LIM domain-containing protein (LIMS1) in Gallus gallus [A0A1D5P599]

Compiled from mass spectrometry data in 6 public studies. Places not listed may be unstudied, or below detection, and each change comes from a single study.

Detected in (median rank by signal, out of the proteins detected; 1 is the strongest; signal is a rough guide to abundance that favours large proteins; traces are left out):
chondrogenic micromass culture | rank 1800 of 5900 (1 study)
liver | rank 2000 of 5300 (1 study)
bursa of Fabricius (Gallus gallus with Reticuloendotheliosis virus) | rank 2200 of 5600 (1 study)
brain | rank 3500 of 6300 (1 study)
midbrain | rank 4000 of 5800 (1 study)

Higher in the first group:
chondrogenic micromass cultures from chicken embryonic limb bud chondroprogenitor cells | day 15 vs day 1 of chondrogenic culture | 2.2-fold (n=3)
chondrogenic micromass cultures from chicken embryonic limb bud chondroprogenitor cells | day 6 vs day 1 of chondrogenic culture | 3.2-fold (n=3)

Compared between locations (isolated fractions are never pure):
Gallus gallus embryo cells | migrasomes (collagen) vs cell body | 1.6-fold higher (n=3)